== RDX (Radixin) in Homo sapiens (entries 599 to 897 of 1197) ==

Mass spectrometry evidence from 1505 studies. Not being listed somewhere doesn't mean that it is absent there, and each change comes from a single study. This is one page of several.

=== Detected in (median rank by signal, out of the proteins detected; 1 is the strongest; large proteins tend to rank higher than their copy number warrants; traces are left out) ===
- bone marrow reticulocytes; rank 780 of 1700 (1 study)
- iPSC-derived cardiac cells; rank 1600 of 6800 (1 study)
- triple-negative breast cancer cells; rank 900 of 2300 (1 study)
- oocytes; rank 830 of 1900 (1 study)
- HFF-1 cells (Homo sapiens with Monkeypox virus); rank 1000 of 3000 (1 study)
- differentiated SH-SY5Y cells; rank 690 of 1300 (1 study)
- cortical neurons; rank 880 of 2200 (1 study)
- THP-1 macrophages; rank 1100 of 3200 (11 studies, middle half 730 to 1800)
- cerebellar white matter; rank 570 of 890 (1 study)
- H460 cells; rank 1300 of 4800 (2 studies)
- U1 cells (Homo sapiens with Human immunodeficiency virus 1); rank 1500 of 6400 (1 study)
- EBC-1 cells; rank 1400 of 5000 (2 studies, 1200 to 1500)
- sperm; rank 1600 of 6800 (2 studies, 760 to 2400)
- SU.86.86 cells; rank 1700 of 7900 (1 study)
- paraganglioma; rank 1100 of 3500 (1 study)
- UT-7 cells; rank 1500 of 5900 (1 study)
- SCC13 cells; rank 1300 of 4400 (1 study)
- blood platelets; rank 980 of 2600 (4 studies, 500 to 1200)
- NLF cells; rank 1200 of 3600 (1 study)
- HEK293T cells (Homo sapiens with Human immunodeficiency virus 1); rank 550 of 800 (1 study)
- fibroblastic foci; rank 1000 of 2700 (1 study)
- brown adipocytes; rank 1100 of 3100 (1 study)
- subcutaneous adipose tissue; rank 1200 of 3900 (3 studies, 33 to 1300)
- striatum; rank 570 of 840 (1 study)
- lymphoblastoid cells; rank 1200 of 3600 (2 studies)
- induced hepatocytes; rank 1500 of 5900 (1 study)
- HCC38 cells; rank 610 of 960 (1 study)
- lymph node; rank 890 of 2000 (1 study)
- aortic smooth muscle cells; rank 1400 of 5300 (1 study)
- pancreas; rank 1200 of 3600 (6 studies, 660 to 3200)
- placental villi; rank 1100 of 3200 (1 study)
- diffuse intrinsic pontine glioma cells; rank 1100 of 3300 (1 study)
- H1688 cells; rank 930 of 2200 (1 study)
- ChiPS4 cells; rank 1200 of 3900 (1 study)
- adipose-derived stem cells; rank 1100 of 3100 (1 study)
- SKM-1 cells; rank 1600 of 6000 (1 study)
- placental villi (Homo sapiens with Zika virus); rank 1100 of 3200 (1 study)
- PEO1 cells; rank 1600 of 6300 (1 study)
- brainstem organoids; rank 1100 of 3000 (1 study)
- epithelial cells; rank 1100 of 2900 (1 study)
- Caki-2 cells; rank 1200 of 3300 (1 study)
- SK-N-SH cells; rank 1200 of 3300 (1 study)
- HBEC3-KT cells; rank 1400 of 4600 (1 study)
- ocular surface; rank 820 of 1600 (1 study)
- hepatocyte spheroids; rank 1200 of 3200 (3 studies, 810 to 1200)
- SCaBER cells; rank 1500 of 5400 (1 study)
- HPDE cells; rank 1000 of 2500 (1 study)
- H1792 cells; rank 1100 of 2900 (1 study)
- AsPC-1 cells; rank 1300 of 4000 (3 studies, 1100 to 1500)
- cytotrophoblast progenitor cells; rank 1100 of 2900 (1 study)
- hepatic stellate cells; rank 1700 of 6400 (1 study)
- SK-N-SH cells (Homo sapiens with Japanese encephalitis virus); rank 1200 of 3200 (1 study)
- lung tumor; rank 1400 of 4700 (5 studies, 90 to 1700)
- vertebra; rank 1600 of 5700 (1 study)
- dentate gyrus; rank 1500 of 4900 (1 study)
- Hs 766T cells; rank 1000 of 2400 (2 studies)
- pelvis; rank 1600 of 5400 (1 study)
- iPSC-derived podocytes; rank 1200 of 3400 (1 study)
- gingival crevicular fluid (Homo sapiens with microbial community); rank 1100 of 2500 (1 study)
- MO3.13 cells; rank 880 of 1700 (3 studies, 400 to 910)
- AML cells; rank 1600 of 5800 (4 studies, 1100 to 3700)
- organotypic epidermis; rank 1800 of 6700 (1 study)
- epidermis of skin equivalent; rank 1300 of 3700 (1 study)
- colon submucosa/wall; rank 1200 of 3000 (1 study)
- U-87 MG cells; rank 1600 of 5200 (4 studies, 1100 to 2000)
- SK-N-SH cells (Homo sapiens with West Nile virus); rank 1200 of 3200 (1 study)
- NCI-H292 cells; rank 990 of 2000 (1 study)
- teratoma; rank 1300 of 3400 (1 study)
- skin organoid epidermis; rank 1800 of 7100 (1 study)
- Kasumi-1 cells; rank 1500 of 4500 (3 studies, 1400 to 3000)
- right atrial appendage; rank 1400 of 3900 (1 study)
- mural thrombus; rank 930 of 1700 (1 study)
- tonsil; rank 1300 of 3600 (2 studies, 280 to 2400)
- SUM159PT cells; rank 1700 of 5600 (5 studies, 760 to 2300)
- amygdala; rank 930 of 1700 (1 study)
- gastric tumor stroma; rank 890 of 1500 (1 study)
- myocardium; rank 1200 of 2800 (1 study)
- SUIT-2.028 cells; rank 940 of 1700 (1 study)
- infrarenal aorta; rank 1100 of 2300 (1 study)
- breast; rank 1200 of 2600 (5 studies, 100 to 2000)
- cartilage chondrocytes; rank 1300 of 3100 (1 study)
- femoral artery; rank 1400 of 3600 (1 study)
- 92-1 cells; rank 1200 of 2900 (1 study)
- nasal mucosa; rank 1400 of 4000 (1 study)
- breast tumor; rank 1500 of 4500 (4 studies, 900 to 1900)
- skin; rank 1400 of 3600 (8 studies, middle half 510 to 1900)
- thyroid gland; rank 1500 of 4100 (2 studies, 1200 to 1700)
- pancreatic stroma; rank 1700 of 5300 (1 study)
- IMR-32 cells; rank 1300 of 3200 (1 study)
- aqueous humor; rank 850 of 1300 (2 studies, 460 to 1200)
- T cells; rank 1500 of 3900 (6 studies, 46 to 2400)
- HFF cells infected with parasites (Toxoplasma gondii with Homo sapiens); rank 1500 of 4000 (1 study)
- Jurkat cells; rank 1900 of 6300 (16 studies, middle half 1300 to 2600)
- liver metastasis; rank 2000 of 7000 (1 study)
- pelvis bone marrow; rank 1800 of 5500 (1 study)
- NIH:OVCAR-3 cells; rank 1700 of 4900 (1 study)
- HD-MB03 cells; rank 1600 of 4300 (2 studies, 1500 to 1600)
- skeletal muscle myotubes; rank 1400 of 3400 (2 studies, 1000 to 1800)
- epithelium overlying fibroblastic foci; rank 1200 of 2500 (1 study)
- cerebellar cortex; rank 930 of 1500 (1 study)
- monocyte-derived mature dendritic cells (Homo sapiens with Human alphaherpesvirus 1); rank 1500 of 3900 (1 study)
- motor cortex; rank 1300 of 3000 (1 study)
- type 1 skeletal muscle fibers; rank 1100 of 1900 (1 study)
- mature monocyte-derived dendritic cells (Homo sapiens with human herpesvirus 1); rank 1500 of 3800 (1 study)
- germinal vesicle oocytes; rank 1900 of 6000 (1 study)
- tumor interstitial fluid; rank 1200 of 2200 (1 study)
- VM-Cub-1 cells; rank 1200 of 2400 (1 study)
- infected red blood cells (Plasmodium falciparum with Homo sapiens); rank 1100 of 1900 (1 study)
- OVSAHO cells; rank 1700 of 5000 (1 study)
- nasal epithelium ALI culture (Homo sapiens with Severe acute respiratory syndrome coronavirus 2); rank 1600 of 4300 (1 study)
- lung alveoli; rank 1000 of 1700 (1 study)
- THP-1 cells; rank 1700 of 4600 (18 studies, middle half 1400 to 2100)
- U937 cells; rank 1800 of 5400 (6 studies, 770 to 3000)
- sonicate fluid; rank 1300 of 2700 (1 study)
- BE(2)-C cells; rank 1900 of 5400 (2 studies, 1600 to 2100)
- CD8+ CAR-T cells; rank 2000 of 6400 (1 study)
- exocrine pancreas parenchyma; rank 1300 of 2500 (1 study)
- honeycomb cyst airway; rank 1500 of 3500 (1 study)
- induced regulatory T cells; rank 1500 of 3500 (1 study)
- H292 cells; rank 1000 of 1700 (1 study)
- nasal epithelium ALI culture; rank 1700 of 4300 (1 study)
- MDA-MB-415 cells; rank 1600 of 4000 (1 study)
- OCI-AML2 cells; rank 1900 of 5200 (2 studies, 1700 to 2000)
- Mono-Mac-6 cells; rank 2000 of 6000 (1 study)
- amnion; rank 1200 of 2100 (1 study)
- THP-1 cells (Homo sapiens with Mycobacterium marinum); rank 1400 of 3100 (1 study)
- type 2 skeletal muscle fibers; rank 1100 of 1900 (1 study)
- mature monocyte-derived dendritic cells (Homo sapiens with human herpesvirus 2); rank 1600 of 3800 (1 study)
- sputum; rank 1200 of 2200 (2 studies)
- pancreatic tumor stroma; rank 1100 of 1900 (1 study)
- colorectal cancer organoids; rank 2100 of 6300 (2 studies, 1300 to 2800)
- KG-1 cells; rank 2000 of 6000 (1 study)
- cardiac microtissue; rank 1500 of 3300 (1 study)
- OPM-2 cells; rank 2400 of 8100 (1 study)
- iPSC-derived cardiomyocyte differentiation culture; rank 1800 of 4400 (1 study)
- OCI-AML5 cells; rank 2000 of 5900 (1 study)
- visceral adipose tissue; rank 1300 of 2400 (2 studies, 1200 to 1400)
- monocyte-derived mature dendritic cells; rank 1700 of 3900 (1 study)
- MM6 cells; rank 2100 of 5900 (1 study)
- trigeminal ganglion; rank 1300 of 2300 (1 study)
- 2-cell embryo; rank 2100 of 6100 (1 study)
- hematopoietic stem cells; rank 1600 of 3500 (1 study)
- PLB-985 cells; rank 2100 of 5900 (1 study)
- MV4-11 cells; rank 2200 of 6300 (6 studies, 140 to 2900)
- EOL-1 cells; rank 2100 of 5900 (1 study)
- carotid atherosclerotic plaque; rank 1500 of 3000 (2 studies, 1100 to 2000)
- monocyte-derived mature dendritic cells (Homo sapiens with Human alphaherpesvirus 2); rank 1800 of 3900 (1 study)
- RS4;11 cells; rank 2100 of 5800 (1 study)
- acute myeloid leukemia cells; rank 1800 of 4300 (1 study)
- esophageal epithelium; rank 1400 of 2500 (1 study)
- OV231 cells; rank 2400 of 7200 (1 study)
- sensorimotor cortex; rank 1600 of 3200 (1 study)
- HPAC cells; rank 1400 of 2400 (1 study)
- colon; rank 1900 of 4400 (6 studies, 220 to 2400)
- THP-1 cells (Homo sapiens with Semliki Forest virus); rank 2000 of 4900 (1 study)
- NB4 cells; rank 2000 of 4900 (2 studies, 1800 to 2200)
- oral squamous cell carcinoma; rank 2000 of 4600 (1 study)
- mitral valve; rank 1600 of 3000 (1 study)
- colorectal adenoma; rank 2300 of 6300 (2 studies, 280 to 4400)
- OCI-AML3 cells; rank 1900 of 4300 (3 studies, 1900 to 2000)
- epidermal keratinocytes; rank 1500 of 2600 (2 studies, 700 to 2300)
- ML-2 cells; rank 2300 of 5800 (1 study)
- thrombus; rank 1400 of 2300 (1 study)
- epidermis; rank 1500 of 2600 (1 study)
- imBMEP-A cells; rank 1800 of 3500 (1 study)
- monocytes; rank 1600 of 3000 (3 studies, 1300 to 1700)
- mobilized peripheral blood CD34+ cells; rank 2700 of 8300 (1 study)
- RPMI-8226 cells; rank 2400 of 6200 (2 studies, 1800 to 3000)
- AML blasts; rank 2300 of 5800 (2 studies, 1400 to 3300)
- leukemic stem/progenitor cells; rank 2700 of 7800 (1 study)
- MOLT-4 cells; rank 2300 of 5600 (2 studies, 2000 to 2700)
- SK-N-BE(2)-C cells; rank 2100 of 4700 (1 study)
- pancreatic ductal adenocarcinoma xenograft (Homo sapiens with Mus musculus); rank 1700 of 2800 (1 study)
- colon mucosa; rank 2100 of 4200 (3 studies, 2100 to 2200)
- HL-60 cells; rank 2400 of 5700 (3 studies, 960 to 2500)
- cortical plate; rank 1600 of 2600 (1 study)
- CD4+ CAR-T cells; rank 2300 of 5100 (1 study)
- LS174T cells; rank 2500 of 6000 (1 study)
- stratum corneum; rank 1900 of 3500 (1 study)
- middle temporal gyrus; rank 1900 of 3200 (1 study)
- JJN-3 cells; rank 3000 of 8400 (1 study)
- CuFi-5 cells; rank 2000 of 3700 (1 study)
- monocytes (Homo sapiens with Zika virus); rank 1800 of 2800 (1 study)
- CaOV3 cells; rank 2400 of 5000 (1 study)
- myospheres; rank 1700 of 2500 (1 study)
- KYSE-270 cells; rank 3100 of 8300 (1 study)
- MKN45 cells; rank 1700 of 2400 (1 study)
- NBL-S cells; rank 2100 of 3900 (1 study)
- activated CD4+ T cells; rank 2000 of 3400 (1 study)
- OCI cells; rank 1900 of 2900 (1 study)
- aortic valve; rank 2100 of 3800 (1 study)
- Purkinje cells; rank 2000 of 3400 (1 study)
- Burkitt lymphoma tumor; rank 2500 of 4900 (1 study)
- mature monocyte-derived dendritic cells; rank 2200 of 3800 (1 study)
- pancreatic tumor epithelium; rank 2000 of 3200 (1 study)
- SW48 cells; rank 2100 of 3400 (1 study)
- 2102Ep cells; rank 2000 of 3200 (1 study)
- LP-1 cells; rank 3300 of 8100 (1 study)
- OE19 cells; rank 2100 of 3200 (1 study)
- LOUCY cells; rank 2200 of 3600 (1 study)
- neutrophils; rank 2100 of 3200 (3 studies, 640 to 3300)
- skin tumor; rank 3000 of 6500 (1 study)
- transplanted colon organoids; rank 3100 of 6700 (1 study)
- patient-derived tumoroids; rank 3100 of 6600 (1 study)
- SIG-M5 cells; rank 2900 of 5800 (1 study)
- colon organoids; rank 3400 of 7500 (1 study)
- temporal cortex; rank 2900 of 5300 (1 study)
- peripheral blood leukemia cells; rank 3000 of 5600 (3 studies, 2900 to 3100)
- PEER cells; rank 2400 of 3400 (1 study)
- blastocyst; rank 3100 of 5800 (1 study)
- peripheral blood AML blasts; rank 3100 of 5500 (1 study)
- colon goblet cells; rank 3500 of 6800 (1 study)
- CD4+CCR6+ T cells; rank 3400 of 5000 (1 study)
- LS180 cells; rank 5800 of 11000 (1 study)
- Ramos cells; rank 4700 of 6800 (1 study)

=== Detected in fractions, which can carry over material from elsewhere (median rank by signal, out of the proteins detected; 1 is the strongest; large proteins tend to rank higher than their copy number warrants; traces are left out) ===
- nasal epithelial cells, mucus; rank 13 of 4000 (1 study)
- bronchial epithelial cells, mucus; rank 16 of 4000 (1 study)
- engineered vascular tissue, soluble extract; rank 31 of 8100 (1 study)
- spinal microtissues, culture medium; rank 10 of 830 (1 study)
- NCCIT cells, membranes; rank 54 of 3400 (1 study)
- NCI-H2081 cells, culture medium; rank 39 of 1400 (1 study)
- iPSC-derived astrocytes, culture medium; rank 60 of 3100 (1 study)
- brain white matter, myelin; rank 73 of 4600 (1 study)
- PANC-1 cells, extracellular vesicles; rank 55 of 2500 (1 study)
- amniotic fluid, extracellular vesicles; rank 67 of 3400 (3 studies, 12 to 410)
- brain microvascular endothelial cells, extracellular vesicles; rank 59 of 1500 (3 studies, 20 to 450)
- HEK293T cells, microsomes; rank 120 of 6400 (1 study)
- LS1034 cells, culture medium; rank 120 of 5700 (1 study)
- HUVEC, extracellular vesicles (Homo sapiens with Zika virus); rank 43 of 660 (1 study)
- iPSC-derived astrocytes, extracellular vesicles; rank 110 of 3600 (1 study)
- iPSC-derived astrocytes, extracellular vesicles (Homo sapiens with JC polyomavirus); rank 110 of 3600 (1 study)
- SUIT-2 cells, culture medium; rank 92 of 1900 (1 study)
- T cells, extracellular vesicles; rank 50 of 560 (1 study)
- ARPE-19 cells, early endosomes; rank 110 of 2600 (1 study)
- MIHA cells, extracellular vesicles; rank 97 of 1800 (1 study)
- ARPE-19 cells, extracellular vesicles; rank 96 of 1700 (1 study)
- Huh7 cells, cytoplasm; rank 180 of 5700 (1 study)
- MCF-7 cells, extracellular vesicles; rank 110 of 2100 (3 studies, 57 to 580)
- Caco-2 cells, extracellular vesicles; rank 100 of 1700 (1 study)
- spinal cord, synaptoneurosomes; rank 200 of 5500 (1 study)
- engineered vascular tissue, ECM-enriched extract (guanidine); rank 270 of 7800 (1 study)
- lens, urea-insoluble fraction; rank 64 of 400 (1 study)
- HIPEC cells, extracellular vesicles; rank 160 of 2200 (1 study)
- BJ fibroblasts, protein aggregates; rank 130 of 1500 (1 study)
- HBEC34-KT cells, culture medium; rank 130 of 1400 (1 study)
- HPDE cells, culture medium; rank 160 of 2000 (1 study)
- pancreatic stellate cells, culture medium; rank 160 of 2100 (1 study)
- MCF7 cells, membrane and organelle fraction; rank 150 of 1800 (1 study)
- urine, extracellular vesicles; rank 130 of 1300 (10 studies, middle half 88 to 360)
- HIPEC cells, extracellular vesicles (Homo sapiens with Human betaherpesvirus 5); rank 180 of 2300 (1 study)
- glioma cells, extracellular vesicles; rank 120 of 980 (1 study)
- metastatic melanoma tissue, extracellular vesicles; rank 300 of 6000 (1 study)
- Jurkat cells, extracellular vesicles; rank 220 of 3100 (2 studies, 110 to 330)
- RT4 cells, amyloid fraction; rank 140 of 1300 (1 study)
- colorectal cancer cell lines, culture medium; rank 260 of 4100 (1 study)
- brain, sarkosyl-insoluble fraction; rank 200 of 2500 (1 study)
- lung cancer cell lines, culture medium; rank 260 of 4100 (1 study)
- Caco-2 cells, membranes; rank 210 of 2600 (1 study)
- aorta, heparin cation exchange peak; rank 180 of 1900 (1 study)
- K562 cells, NP-40-soluble fraction; rank 310 of 5400 (1 study)
- SW480 cells, extracellular vesicles; rank 170 of 1600 (2 studies, 100 to 240)
- LAPC-4 cells, extracellular vesicles; rank 330 of 5600 (1 study)
- lung microvascular endothelial cells, culture medium; rank 75 of 300 (1 study)
- bronchial epithelial cells, apical secretome; rank 99 of 500 (1 study)
- pancreatic cancer cell lines, culture medium; rank 250 of 2900 (2 studies, 240 to 270)
- pancreatic ductal adenocarcinoma cells, secretome; rank 260 of 3100 (1 study)
- vascular smooth muscle cells, extracellular vesicles; rank 300 of 3900 (1 study)
- Caco-2 cells, culture medium; rank 220 of 2200 (1 study)
- MDA-MB-231 cells, culture medium; rank 210 of 2000 (3 studies, 120 to 440)
- MOLM-14 cells, extracellular vesicles; rank 260 of 2800 (1 study)
- YTS-1 cells, extracellular vesicles; rank 98 of 410 (1 study)
- fibroblasts, organelles; rank 400 of 6700 (1 study)
- HCC4018 cells, culture medium; rank 190 of 1500 (1 study)
- MRC-5 cells, membranes; rank 150 of 870 (1 study)
- fibroblasts, organelles (Homo sapiens with Murine respirovirus); rank 410 of 6700 (1 study)
- cancer-associated fibroblasts, culture medium; rank 330 of 4100 (1 study)
- PLB-985 cells, extracellular vesicles (Homo sapiens with Aspergillus fumigatus); rank 200 of 1500 (1 study)
- WI-26 fibroblasts, culture medium; rank 230 of 2000 (1 study)
- hippocampus, lysis buffer extract; rank 350 of 4300 (1 study)
- HEK293T cells, extracellular vesicles; rank 260 of 2300 (4 studies, 38 to 540)
- iPSC-derived cardiomyocytes, culture medium; rank 210 of 1500 (1 study)
- A549 cells, early endosomes (Homo sapiens with Influenza A virus); rank 460 of 7400 (1 study)
- trophectoderm stem cells, extracellular vesicles; rank 260 of 2300 (1 study)
- MCF10A cells, extracellular vesicles; rank 220 of 1500 (2 studies, 200 to 240)
- HCT116 cells, membranes; rank 340 of 3800 (1 study)
- PLB-985 cells, extracellular vesicles; rank 220 of 1500 (1 study)
- Expi293F cells, extracellular vesicles; rank 300 of 2900 (1 study)
- PANC-1 cells, culture medium; rank 230 of 1600 (3 studies, 190 to 250)
- pancreatic cancer cell lines, cell surface; rank 340 of 3600 (1 study)
- H2228 cells, culture medium; rank 210 of 1300 (1 study)
- BEAS-2B cells, nucleus; rank 350 of 3600 (1 study)
- hippocampus, RIPA buffer extract; rank 400 of 4200 (1 study)
- HCT116 cells, extracellular vesicles; rank 220 of 1200 (2 studies, 62 to 370)
- keratinocytes, integrin adhesion complexes; rank 240 of 1500 (1 study)
- Huh7 cells, nucleus; rank 420 of 4200 (1 study)
- PC-3 cells, membranes; rank 440 of 4600 (1 study)
- brain microvascular endothelial cells, culture medium; rank 270 of 1700 (1 study)
- H1650 cells, culture medium; rank 180 of 730 (1 study)
- pancreatic cancer cell lines, nucleus; rank 350 of 2800 (1 study)